# Saccharomyces cerevisiae HIP1, Histidine permease [P06775]

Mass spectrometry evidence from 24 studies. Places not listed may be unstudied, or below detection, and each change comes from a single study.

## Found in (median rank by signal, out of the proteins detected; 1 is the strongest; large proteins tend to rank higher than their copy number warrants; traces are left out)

* cultured cells	no. 2100 of 3800 (15 studies, middle half 1800 to 2300)

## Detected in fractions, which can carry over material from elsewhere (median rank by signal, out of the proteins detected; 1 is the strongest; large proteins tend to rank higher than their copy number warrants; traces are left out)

* cultured cells, ER membranes, Rtn1 immunoisolation	no. 380 of 2300 (1 study)
* cultured cells, ER membranes, Elo3 immunoisolation	no. 390 of 2100 (1 study)
* cultured cells, carbonate-washed membranes	no. 620 of 2900 (1 study)
* cultured cells, vacuoles	no. 560 of 2100 (1 study)
* cultured cells, vacuolar membrane	no. 780 of 2600 (1 study)
* cultured cells, 12,000 g pellet	no. 1000 of 3600 (1 study)

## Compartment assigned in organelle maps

* plasma membrane	yeast cells

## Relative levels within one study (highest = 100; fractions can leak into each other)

* fractions of cultured cells: ER membranes, Rtn1 immunoisolation 100, carbonate-washed membranes 66, crude membranes 28, whole 13
* fractions of cultured cells: 6,000 g pellet 100, 12,000 g pellet 90, 3,000 g pellet 66, 1,000 g pellet 65, down to 24,000 g pellet 58

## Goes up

* 30 min recovery vs YPE growth, wild type, in Saccharomyces cerevisiae cells: 4-fold (n=3)
* 2 h recovery vs YPE growth, wild type, in Saccharomyces cerevisiae cells: 3.9-fold (n=3)
* antimycin A vs no antimycin A, 20 h glucose starvation, in haploid Saccharomyces cerevisiae cells grown in SCD medium: 4.3-fold (n=4)

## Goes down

* tunicamycin (4 h) vs untreated, in wild-type Saccharomyces cerevisiae cells grown in SCD medium: 3.9-fold (n=4)
* tunicamycin (4 h) vs untreated, in rpn4 deletion cells, in wild-type Saccharomyces cerevisiae cells grown in SCD medium: 4.4-fold (n=4)
* nitrogen limitation (C/N 30) vs carbon limitation, in Saccharomyces cerevisiae chemostat cultures at dilution rate 0.2 per hour: 2.3-fold (n=2)
* nitrogen limitation (C/N 50) vs carbon limitation, in Saccharomyces cerevisiae chemostat cultures at dilution rate 0.2 per hour: 2.3-fold (n=2)
* nitrogen limitation (C/N 115) vs carbon limitation, in Saccharomyces cerevisiae chemostat cultures at dilution rate 0.2 per hour: 2.2-fold (n=2)
* 42 °C for 60 min vs 25 °C, wild type, in Saccharomyces cerevisiae cells: 5.9-fold (n=3)
* 37 °C for 60 min vs 25 °C, Hsf1-depleted Msn2/4-deleted cells, in Saccharomyces cerevisiae cells: 3.1-fold (n=3)
* 2 h glycerol at 37°C vs glucose, wild type, in Saccharomyces cerevisiae BY4741 cells: 4.5-fold (n=4)
* 2 ug/ml tunicamycin (3 h) vs untreated, in whole-cell homogenate of Saccharomyces cerevisiae (strain SSY122) cells grown in SCD medium: quantified only in untreated (n=3)
* glucose starvation in SC medium for 20 h vs exponential growth in glucose medium, in haploid Saccharomyces cerevisiae cells grown in SCD medium: 3.4-fold (n=4)
* prior heat shock vs no heat shock, 1 h glucose starvation, in haploid Saccharomyces cerevisiae cells grown in SCD medium: 3.9-fold (n=4)
* prior heat shock vs no heat shock, 20 h glucose starvation, in haploid Saccharomyces cerevisiae cells grown in SCD medium: 2.6-fold (n=4)
* prior heat shock vs no heat shock, 1 h glucose starvation with antimycin A, in haploid Saccharomyces cerevisiae cells grown in SCD medium: 1.6-fold (n=4)

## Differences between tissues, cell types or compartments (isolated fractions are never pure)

* Elo3-isolated ER membranes vs whole cell lysate, in Saccharomyces cerevisiae cells expressing Elo3 bait grown in SCD complete medium: 15-fold higher (n=3)
* Rtn1-isolated ER membranes vs whole cell lysate, in Saccharomyces cerevisiae cells expressing Rtn1 bait grown in SCD complete medium: 13-fold higher (n=3)

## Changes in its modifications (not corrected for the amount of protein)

* S41 phosphorylation (P06775): nitrogen starvation vs exponential growth, wild type, in Saccharomyces cerevisiae wild-type cells grown in synthetic dextrose complete medium: 4.8-fold higher (n=6)
* S41 phosphorylation (P06775): starvation vs exponential growth, in Saccharomyces cerevisiae BY4741 cells: quantified only in Exponential (n=2)
* S45 phosphorylation (P06775): nitrogen starvation vs exponential growth, wild type, in Saccharomyces cerevisiae wild-type cells grown in synthetic dextrose complete medium: 2.1-fold higher (n=6)
* S50 phosphorylation (P06775): nitrogen starvation vs exponential growth, wild type, in Saccharomyces cerevisiae wild-type cells grown in synthetic dextrose complete medium: 13-fold higher (n=6)
* S54 phosphorylation (P06775): starvation vs exponential growth, in Saccharomyces cerevisiae BY4741 cells: 3.6-fold lower (n=2)
* S66 phosphorylation (P06775): rim15 deletion vs wild type, both treated with rapamycin for 1 h, in Saccharomyces cerevisiae cells grown in synthetic dextrose complete medium: 2.8-fold lower (n=3)
* S66 phosphorylation (P06775): nitrogen starvation vs exponential growth, wild type, in Saccharomyces cerevisiae wild-type cells grown in synthetic dextrose complete medium: 9.6-fold higher (n=6)
* S66 phosphorylation (P06775): starvation vs exponential growth, in Saccharomyces cerevisiae BY4741 cells: 17-fold lower (n=2)
* S67 phosphorylation (P06775): 8 days of starvation vs exponential growth, both untreated, in Saccharomyces cerevisiae cells grown in SD medium: quantified only in exponential untreated (n=3)
* S67 phosphorylation (P06775): heat shock vs exponential growth, both untreated, in Saccharomyces cerevisiae cells grown in SD medium: 4.2-fold lower (n=3)
* S67 phosphorylation (P06775): starvation vs exponential growth, in Saccharomyces cerevisiae BY4741 cells: 20-fold lower (n=2)
* T65 phosphorylation (P06775): nitrogen starvation vs exponential growth, wild type, in Saccharomyces cerevisiae wild-type cells grown in synthetic dextrose complete medium: 3.1-fold higher (n=6)
* T76 phosphorylation (P06775): 8 days of starvation vs exponential growth, both untreated, in Saccharomyces cerevisiae cells grown in SD medium: quantified only in exponential untreated (n=3)